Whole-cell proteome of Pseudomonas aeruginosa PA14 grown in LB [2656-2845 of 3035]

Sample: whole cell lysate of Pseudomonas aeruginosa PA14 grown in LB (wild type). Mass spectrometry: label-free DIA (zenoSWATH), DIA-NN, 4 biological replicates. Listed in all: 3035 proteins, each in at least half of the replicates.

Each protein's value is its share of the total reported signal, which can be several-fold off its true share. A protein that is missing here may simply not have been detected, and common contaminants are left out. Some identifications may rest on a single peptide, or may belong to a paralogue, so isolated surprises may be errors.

2656. N8E94_16805, Microcin C ABC transporter permease YejB [A0A9Q9JQJ4]	10 ppm
2657. N8E94_16100, Sugar ABC transporter ATP-binding protein [A0A9Q9JQB2]	10 ppm
2658. cdiI, Ribonuclease toxin immunity protein CdiI [A0A9Q9K027]	10 ppm
2659. aprF, Alkaline protease secretion protein AprF [A0A9Q9JWF0]	10 ppm
2660. tusA, Sulfur carrier protein TusA [A0A9Q9MZR1]	10 ppm
2661. N8E94_26195, DUF4136 domain-containing protein [A0A9Q9JV67]	10 ppm
2662. ubiX, Flavin prenyltransferase UbiX [A0A9Q9JWZ3]	10 ppm
2663. N8E94_12340, Histone acetyltransferase HPA2 [A0A9Q9NCJ3]	10 ppm
2664. N8E94_24205, DUF1780 domain-containing protein [A0A9Q9N5D0]	10 ppm
2665. N8E94_11635, 3-isopropylmalate dehydratase large subunit [A0A9Q9JZF0]	10 ppm
2666. N8E94_03735, MFS transporter [A0A9Q9JX07]	10 ppm
2667. N8E94_13420, LysR family transcriptional regulator [A0A9Q9K0T1]	10 ppm
2668. N8E94_02765, Type 1 glutamine amidotransferase [A0A9Q9JXT8]	10 ppm
2669. amiR, Transcriptional antitermination factor AmiR [A0A9Q9JY97]	10 ppm
2670. N8E94_15660, Siderophore-interacting protein [A0A9Q9JQ49]	10 ppm
2671. N8E94_19060, TetR/AcrR family transcriptional regulator [A0A9Q9N589]	10 ppm
2672. rmf, Ribosome modulation factor [A0A9Q9JYI0]	10 ppm
2673. bpt, Aspartate/glutamate leucyltransferase [A0A9Q9N8P6]	10 ppm
2674. N8E94_16095, ABC transporter permease [A0A9Q9JUP9]	10 ppm
2675. N8E94_05630, Acyl-CoA synthetase [A0A9Q9JYV9]	9.9 ppm
2676. N8E94_08855, YkvA family protein [A0A9Q9JYG0]	9.9 ppm
2677. N8E94_26510, DUF3426 domain-containing protein [A0A9Q9JTU0]	9.9 ppm
2678. N8E94_29730, Na/Pi cotransporter family protein [A0A9Q9K0Q9]	9.9 ppm
2679. N8E94_10970, CHAD domain-containing protein [A0A9Q9N8H3]	9.9 ppm
2680. N8E94_17880, Methyl-accepting chemotaxis protein [A0A9Q9MZP5]	9.9 ppm
2681. N8E94_15515, Aminotransferase class V-fold PLP-dependent enzyme [A0A9Q9JVP1]	9.9 ppm
2682. N8E94_08915, Alkaline phosphatase family protein [A0A9Q9JYY1]	9.9 ppm
2683. mltG, Endolytic murein transglycosylase [A0A9Q9N8E9]	9.9 ppm
2684. N8E94_21540, Uncharacterized protein [A0A9Q9JS87]	9.8 ppm
2685. N8E94_28465, ABC transporter permease [A0A9Q9JUV5]	9.8 ppm
2686. N8E94_29735, Insulinase family protein [A0A9Q9JVD1]	9.8 ppm
2687. N8E94_16725, Cation/multidrug efflux pump [A0A9Q9JVA2]	9.8 ppm
2688. N8E94_16560, DUF808 domain-containing protein [A0A9Q9N9L4]	9.8 ppm
2689. N8E94_11045, ABC transporter ATP-binding protein [A0A9Q9N9E2]	9.7 ppm
2690. N8E94_10410, Biopolymer transporter ExbD [A0A9Q9N3W3]	9.7 ppm
2691. N8E94_28990, DUF4870 domain-containing protein [A0A9Q9JUU6]	9.7 ppm
2692. N8E94_05000, Sel1 repeat family protein [A0A9Q9N7L1]	9.7 ppm
2693. N8E94_14640, Ribbon-helix-helix protein, CopG family [A0A9Q9K4J4]	9.7 ppm
2694. N8E94_11920, Winged helix-turn-helix transcriptional regulator [A0A9Q9K0A6]	9.6 ppm
2695. N8E94_07160, Helix-turn-helix transcriptional regulator [A0A9Q9JXJ5]	9.6 ppm
2696. N8E94_22220, peptidoglycan glycosyltransferase [A0A9Q9JWV3]	9.6 ppm
2697. N8E94_11790, DUF4263 domain-containing protein [A0A9Q9JZY3]	9.6 ppm
2698. N8E94_05175, GNAT family N-acetyltransferase [A0A9Q9NBR1]	9.5 ppm
2699. N8E94_08965, Patatin-like phospholipase family protein [A0A9Q9N7Z3]	9.5 ppm
2700. N8E94_02395, ATP-dependent zinc protease [A0A9Q9JWH5]	9.5 ppm
2701. flgI, Flagellar P-ring protein [A0A9Q9JRV5]	9.5 ppm
2702. plpD, Patatin-like phospholipase PlpD [A0A9Q9N7W2]	9.4 ppm
2703. N8E94_26265, Class I SAM-dependent methyltransferase [A0A9Q9JYV1]	9.4 ppm
2704. N8E94_00320, DUF1161 domain-containing protein [A0A9Q9N6G5]	9.4 ppm
2705. N8E94_01120, XRE family transcriptional regulator [A0A9Q9K0R7]	9.4 ppm
2706. N8E94_23305 [A0A9Q9JSS6]	9.4 ppm
2707. N8E94_26160, Lrp/AsnC family transcriptional regulator [A0A9Q9NAR0]	9.4 ppm
2708. allA, Ureidoglycolate lyase [A0A9Q9JVG1]	9.3 ppm
2709. wapB, 1,2-glucosyltransferase WapB [A0A9Q9JS48]	9.3 ppm
2710. N8E94_23505, histidine kinase [A0A9Q9N6Q8]	9.3 ppm
2711. tatB, Sec-independent protein translocase protein TatB [A0A9Q9K0R6]	9.3 ppm
2712. N8E94_11730, Alpha/beta hydrolase [A0A9Q9K3X0]	9.3 ppm
2713. N8E94_09970, DUF58 domain-containing protein [A0A9Q9NC98]	9.2 ppm
2714. N8E94_04655, TIGR02281 family clan AA aspartic protease [A0A9Q9JWQ3]	9.2 ppm
2715. N8E94_29600, Glycosyltransferase family 4 protein [A0A9Q9N7Q2]	9.2 ppm
2716. N8E94_02785, XRE family transcriptional regulator [A0A9Q9N2G6]	9.2 ppm
2717. N8E94_20905, RES family NAD+ phosphorylase [A0A9Q9N6A1]	9.2 ppm
2718. N8E94_23135, Lipoprotein [A0A9Q9JSY0]	9.2 ppm
2719. N8E94_19355, TetR/AcrR family transcriptional regulator [A0A9Q9MZZ1]	9.2 ppm
2720. N8E94_06130, Tyrosine-type recombinase/integrase [A0A9Q9N7R9]	9.2 ppm
2721. pqqE, PqqA peptide cyclase [A0A9Q9JQ78]	9.2 ppm
2722. N8E94_09555, Heparinase II/III family protein [A0A9Q9K2Z4]	9.1 ppm
2723. N8E94_06520, phospholipase D [A0A9Q9NBW0]	9 ppm
2724. N8E94_06140, LuxR family transcriptional regulator [A0A9Q9K1J7]	9 ppm
2725. N8E94_28675, ABC transporter substrate-binding protein [A0A9Q9JUQ7]	8.9 ppm
2726. N8E94_20285, DUF2195 family protein [A0A9Q9N4N5]	8.9 ppm
2727. N8E94_09900, DUF2797 domain-containing protein [A0A9Q9JZ96]	8.9 ppm
2728. ccmC, Heme exporter protein C [A0A9Q9JR57]	8.9 ppm
2729. N8E94_03960, Glyoxalase/bleomycin resistance/dioxygenase family protein [A0A9Q9JWH1]	8.9 ppm
2730. N8E94_29610, ABC transporter ATP-binding protein [A0A9Q9NB37]	8.8 ppm
2731. N8E94_00165, DOPA 4,5-dioxygenase family protein [A0A9Q9N7U7]	8.8 ppm
2732. tssJ, Type VI secretion system lipoprotein TssJ [A0A9Q9JZU8]	8.8 ppm
2733. katB, Catalase [A0A9Q9JTD9]	8.8 ppm
2734. N8E94_07165, Carbon-nitrogen hydrolase family protein [A0A9Q9JZH5]	8.8 ppm
2735. xerD, Tyrosine recombinase XerD [A0A9Q9K262]	8.7 ppm
2736. N8E94_08435, SelT/SelW/SelH family protein [A0A9Q9N967]	8.7 ppm
2737. tadA, tRNA-specific adenosine deaminase [A0A9Q9JXX3]	8.7 ppm
2738. N8E94_11885, DUF6348 family protein [A0A9Q9JZZ1]	8.6 ppm
2739. N8E94_12245, AI-2E family transporter [A0A9Q9N475]	8.5 ppm
2740. N8E94_27420, ParA family protein [A0A9Q9N6G3]	8.5 ppm
2741. N8E94_18065, ATP-NAD kinase family protein [A0A9Q9JR07]	8.5 ppm
2742. N8E94_08725, Zf-HC2 domain-containing protein [A0A9Q9N3L3]	8.4 ppm
2743. ntrB, Sensory histidine kinase/phosphatase NtrB [A0A9Q9JUG9]	8.4 ppm
2744. mdcA, Malonate decarboxylase subunit alpha [A0A9Q9K029]	8.4 ppm
2745. N8E94_11310, Uncharacterized protein [A0A9Q9JZS3]	8.4 ppm
2746. bioC, Malonyl-[acyl-carrier protein] O-methyltransferase [A0A9Q9JWK7]	8.3 ppm
2747. N8E94_12900, Secreted protein [A0A9Q9NCL4]	8.3 ppm
2748. N8E94_08540, Outer membrane lipoprotein [A0A9Q9JY22]	8.3 ppm
2749. N8E94_21660, ABC transporter permease [A0A9Q9NA84]	8.2 ppm
2750. N8E94_16050, AAA family ATPase [A0A9Q9JRD3]	8.2 ppm
2751. N8E94_02810, MAPEG family protein [A0A9Q9K0M6]	8.1 ppm
2752. fliO, Flagellar protein [A0A9Q9JR75]	8 ppm
2753. N8E94_15485, MFS transporter [A0A9Q9JQ33]	8 ppm
2754. glpD, Glycerol-3-phosphate dehydrogenase [A0A9Q9JXT5]	8 ppm
2755. N8E94_29830, DUF2782 domain-containing protein [A0A9Q9N7R4]	8 ppm
2756. N8E94_26110, DUF155 domain-containing protein [A0A9Q9JTS8]	7.9 ppm
2757. phzC, Phospho-2-dehydro-3-deoxyheptonate aldolase [A0A9Q9JUS7]	7.9 ppm
2758. N8E94_09920, YCF48-related protein [A0A9Q9JYT5]	7.9 ppm
2759. N8E94_23155, Enoyl-CoA hydratase [A0A9Q9JSZ7]	7.9 ppm
2760. N8E94_08795, histidine kinase [A0A9Q9K3P1]	7.9 ppm
2761. narK2, Nitrate/nitrite transporter [A0A9Q9K2B7]	7.8 ppm
2762. N8E94_19530, Alpha-ribazole phosphatase family protein [A0A9Q9N9Z8]	7.8 ppm
2763. N8E94_28865, YdbH domain-containing protein [A0A9Q9N660]	7.8 ppm
2764. N8E94_12015, DUF1615 domain-containing protein [A0A9Q9N461]	7.8 ppm
2765. N8E94_26410, TetR/AcrR family transcriptional regulator [A0A9Q9NAR9]	7.7 ppm
2766. tcdA, tRNA cyclic N6-threonylcarbamoyladenosine(37) synthase TcdA [A0A9Q9N658]	7.7 ppm
2767. N8E94_09960, VWA domain-containing protein [A0A9Q9N9B1]	7.7 ppm
2768. ureD, Urease accessory protein UreD [A0A9Q9JU71]	7.7 ppm
2769. N8E94_02415, Acyltransferase [A0A9Q9N871]	7.7 ppm
2770. htpB, Two-component system sensor histidine kinase HtpB [A0A9Q9JY03]	7.6 ppm
2771. N8E94_26415, SDR family oxidoreductase [A0A9Q9JY93]	7.6 ppm
2772. N8E94_17505, Transmembrane protein [A0A9Q9N5P7]	7.6 ppm
2773. N8E94_20460, S1 RNA-binding domain-containing protein [A0A9Q9NA37]	7.6 ppm
2774. rhlI, Acyl-homoserine-lactone synthase [A0A9Q9K2X3]	7.6 ppm
2775. N8E94_15225, ParB/RepB/Spo0J family partition protein [A0A9Q9N5B6]	7.5 ppm
2776. tagH, Type VI secretion system-associated FHA domain protein TagH [A0A9Q9JVQ5]	7.5 ppm
2777. N8E94_01005, NAD(P) transhydrogenase subunit beta [A0A9Q9K1S9]	7.5 ppm
2778. N8E94_00130, Phospholipase C [A0A9Q9JV94]	7.5 ppm
2779. N8E94_07325, Antibiotic biosynthesis monooxygenase [A0A9Q9K2T6]	7.5 ppm
2780. N8E94_23160, Iron-sulfur-binding ferredoxin reductase [A0A9Q9JU39]	7.5 ppm
2781. N8E94_03400, SDR family oxidoreductase [A0A9Q9N6Z1]	7.5 ppm
2782. hemW, Heme chaperone HemW [A0A9Q9K0F0]	7.4 ppm
2783. N8E94_17450, DNA-3-methyladenine glycosylase II [A0A9Q9JVI9]	7.4 ppm
2784. N8E94_00625, FadR family transcriptional regulator [A0A9Q9N234]	7.4 ppm
2785. N8E94_25055, 3'-phosphate/5'-hydroxy nucleic acid ligase [A0A9Q9JTF1]	7.4 ppm
2786. ubiA, 4-hydroxybenzoate octaprenyltransferase [A0A9Q9N6Q3]	7.3 ppm
2787. N8E94_20840, Collagen-like protein [A0A9Q9JWC6]	7.3 ppm
2788. N8E94_14450, TetR family transcriptional regulator [A0A9Q9NCT7]	7.3 ppm
2789. N8E94_11805, Fic family protein [A0A9Q9K3G8]	7.3 ppm
2790. aphA, Acetylpolyamine amidohydrolase AphA [A0A9Q9N5X8]	7.3 ppm
2791. N8E94_28200, LysR family transcriptional regulator [A0A9Q9JZL3]	7.3 ppm
2792. dnaG, DNA primase [A0A9Q9N2I1]	7.3 ppm
2793. N8E94_29930, OXA-50 family oxacillin-hydrolyzing class D beta-lactamase OXA-488 [A0A9Q9JZK2]	7.2 ppm
2794. N8E94_08570, EAL domain-containing protein [A0A9Q9K3M5]	7.2 ppm
2795. tagF, Type VI secretion system-associated protein TagF [A0A9Q9N6G9]	7.2 ppm
2796. bfiR, Two-component system response regulator BfiR [A0A9Q9N8F4]	7.2 ppm
2797. N8E94_17670, SDR family oxidoreductase [A0A9Q9N9Q8]	7.1 ppm
2798. N8E94_18425, TetR/AcrR family transcriptional regulator [A0A9Q9MZT2]	7.1 ppm
2799. N8E94_29755, Nucleoside transporter/FeoB GTPase Gate domain-containing protein [A0A9Q9N7R1]	7.1 ppm
2800. slt, Lytic transglycosylase Slt [A0A9Q9K349]	7.1 ppm
2801. N8E94_09305, PHP domain-containing protein [A0A9Q9K2C5]	7.1 ppm
2802. N8E94_28590, Peptidyl-prolyl cis-trans isomerase [A0A9Q9JUI8]	7.1 ppm
2803. tonB1, Protein TonB [A0A9Q9JVG6]	7 ppm
2804. N8E94_18635, ParA family protein [A0A9Q9JSB7]	7 ppm
2805. N8E94_18930, TetR family transcriptional regulator [A0A9Q9JR98]	7 ppm
2806. N8E94_27650, Amino acid ABC transporter ATP-binding protein [A0A9Q9NAW3]	7 ppm
2807. tusB, Sulfurtransferase complex subunit TusB [A0A9Q9K4G9]	7 ppm
2808. mutY, Adenine DNA glycosylase [A0A9Q9JYU9]	6.9 ppm
2809. N8E94_08785, Transcriptional regulator [A0A9Q9K377]	6.9 ppm
2810. N8E94_00325, Lipoprotein [A0A9Q9N7V6]	6.8 ppm
2811. N8E94_18380, Urate hydroxylase PuuD [A0A9Q9JR51]	6.8 ppm
2812. N8E94_14795, L-lyxonate dehydratase [A0A9Q9K176]	6.8 ppm
2813. N8E94_28880, Phospholipase D family protein [A0A9Q9NB08]	6.8 ppm
2814. N8E94_09610, LysR family transcriptional regulator [A0A9Q9N3R4]	6.8 ppm
2815. cas1f, CRISPR-associated endonuclease Cas1 [A0A9Q9K1M0]	6.7 ppm
2816. cprR, Cationic peptide response regulator transcription factor CprR [A0A9Q9K3G1]	6.7 ppm
2817. N8E94_01715, Extracellular solute-binding protein [A0A9Q9N6P3]	6.7 ppm
2818. N8E94_00150, Choline ABC transporter substrate-binding protein [A0A9Q9K1K5]	6.6 ppm
2819. N8E94_14570, Lrp/AsnC family transcriptional regulator [A0A9Q9K155]	6.6 ppm
2820. N8E94_04020, Type 1 glutamine amidotransferase [A0A9Q9K1J3]	6.6 ppm
2821. N8E94_14315, GntR family transcriptional regulator [A0A9Q9K0D5]	6.6 ppm
2822. N8E94_29640, Glycosyltransferase [A0A9Q9JV13]	6.5 ppm
2823. N8E94_16155, Xanthine dehydrogenase family protein molybdopterin-binding subunit [A0A9Q9N5H3]	6.5 ppm
2824. N8E94_15810, GntP family permease [A0A9Q9JQ71]	6.5 ppm
2825. N8E94_00805, Helix-turn-helix domain-containing protein [A0A9Q9NB90]	6.5 ppm
2826. ospR, Hydroperoxide stress response transcriptional regulator OspR [A0A9Q9NCE9]	6.5 ppm
2827. N8E94_26795, GntR family transcriptional regulator [A0A9Q9N783]	6.5 ppm
2828. N8E94_17220, Transglutaminase family protein [A0A9Q9JVG0]	6.4 ppm
2829. arnT, Undecaprenyl phosphate-alpha-4-amino-4-deoxy-L-arabinose arabinosyl transferase [A0A9Q9JXM1]	6.4 ppm
2830. N8E94_01860, Phosphoesterase [A0A9Q9N2A8]	6.4 ppm
2831. N8E94_08690, DUF3304 domain-containing protein [A0A9Q9JY39]	6.4 ppm
2832. N8E94_09640, TetR/AcrR family transcriptional regulator [A0A9Q9N9A3]	6.4 ppm
2833. N8E94_04280, 5-carboxymethyl-2-hydroxymuconate Delta-isomerase [A0A9Q9JYD4]	6.4 ppm
2834. glpT, Glycerol-3-phosphate transporter [A0A9Q9N6L9]	6.3 ppm
2835. N8E94_06455, Cation:proton antiporter [A0A9Q9JXZ1]	6.3 ppm
2836. N8E94_14915, ClpP family protease [A0A9Q9K480]	6.3 ppm
2837. N8E94_07270, Secreted protein [A0A9Q9N7M9]	6.2 ppm
2838. cobN, Cobaltochelatase subunit CobN [A0A9Q9JYN9]	6.2 ppm
2839. N8E94_08900, ABC transporter ATP-binding protein [A0A9Q9N876]	6.2 ppm
2840. hacB, N-acylhomoserine lactone acylase HacB [A0A9Q9K1C4]	6.1 ppm
2841. N8E94_26080, Pyruvate dehydrogenase complex repressor [A0A9Q9N693]	6.1 ppm
2842. lpxO, Lipid A hydroxylase LpxO [A0A9Q9JT09]	6.1 ppm
2843. selA, L-seryl-tRNA(Sec) selenium transferase [A0A9Q9JV77]	6.1 ppm
2844. N8E94_05340, Molybdopterin molybdenumtransferase [A0A9Q9NBR4]	6 ppm
2845. N8E94_13060, CDP-alcohol phosphatidyltransferase family protein [A0A9Q9N9L8]	6 ppm